## Actin-1 (ACT1), Plasmodium falciparum [Q8I4X0]

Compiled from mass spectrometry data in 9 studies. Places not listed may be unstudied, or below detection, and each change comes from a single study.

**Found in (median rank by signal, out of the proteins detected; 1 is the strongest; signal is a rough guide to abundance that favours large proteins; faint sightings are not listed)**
stage V gametocytes  #14 of 2300 (1 study)
ookinetes  #13 of 1400 (1 study)
cultured cells  #21 of 3500 (3 studies, 12 to 89)
gametocytes  #38 of 3300 (2 studies, 21 to 55)
asexual blood stage (Plasmodium falciparum with Homo sapiens)  #65 of 5900 (1 study)

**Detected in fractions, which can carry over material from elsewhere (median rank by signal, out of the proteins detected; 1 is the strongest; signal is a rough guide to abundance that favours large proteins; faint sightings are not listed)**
gametocytes, 45-60% sucrose fraction  #87 of 1700 (1 study)
gametocytes, 35-45% sucrose fraction  #130 of 1700 (1 study)
gametocytes, 25-35% sucrose fraction  #130 of 1600 (1 study)

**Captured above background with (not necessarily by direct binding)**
PHD2-GFP pull-down vs control beads, in GFP-trap pull-downs from nuclear extract of mixed-stage asexual Plasmodium falciparum 3D7 parasites: 5-fold (n=4)
BDP1-GFP pull-down vs control beads, in GFP-trap pull-downs from nuclear extract of mixed-stage asexual Plasmodium falciparum 3D7 parasites: 4.6-fold (n=4)
PF3D7_0306100-GFP pull-down vs control beads, in GFP-trap pull-downs from nuclear extract of mixed-stage asexual Plasmodium falciparum 3D7 parasites: 3-fold (n=4)
PF3D7_1225200-GFP pull-down vs control beads, in GFP-trap pull-downs from nuclear extract of mixed-stage asexual Plasmodium falciparum 3D7 parasites: 4.1-fold (n=4)
PF3D7_1451200-GFP pull-down vs control beads, in GFP-trap pull-downs from nuclear extract of mixed-stage asexual Plasmodium falciparum 3D7 parasites: 4.5-fold (n=4)